**Muscle mitochondrial lipids in Nampt knockout versus control mice after treadmill running (positive ion mode)**

NAMPT is the rate-limiting enzyme of the salvage pathway that makes NAD+ from nicotinamide. In this mouse model, Nampt was deleted in adult skeletal muscle by tamoxifen-inducible Cre driven by the human skeletal actin promoter. Cre-negative littermates given tamoxifen served as controls. The study found that the resulting loss of about 85% of muscle NAD+ left muscle structure, function and exercise tolerance intact, contrary to the common view that NAD depletion is harmful. Both groups ran a treadmill bout before mitochondria were isolated from muscle and their lipids profiled in positive ion mode.

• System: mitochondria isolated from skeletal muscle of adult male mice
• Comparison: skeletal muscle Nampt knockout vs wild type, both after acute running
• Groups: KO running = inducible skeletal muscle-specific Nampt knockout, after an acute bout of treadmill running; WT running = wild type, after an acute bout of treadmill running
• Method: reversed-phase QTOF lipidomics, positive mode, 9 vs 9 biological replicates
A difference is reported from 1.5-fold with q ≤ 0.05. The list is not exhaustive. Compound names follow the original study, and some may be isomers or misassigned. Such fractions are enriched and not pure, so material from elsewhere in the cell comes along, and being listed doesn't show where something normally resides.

Of 673 compounds compared, none was higher and 3 lower in “KO running” than in “WT running”.

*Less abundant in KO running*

| metabolite | factor |
| --- | --- |
| PC O-34:2 | 1.7x |
| PC O-40:6 | 1.5x |
| PC O-34:1 | 1.5x |

The three lipids found lower in the knockout are all ether-linked phosphatidylcholines. Ether lipid synthesis depends on fatty alcohols made by an NADPH-dependent reductase, which offers one possible link to reduced NAD(P) supply, though this was not tested here.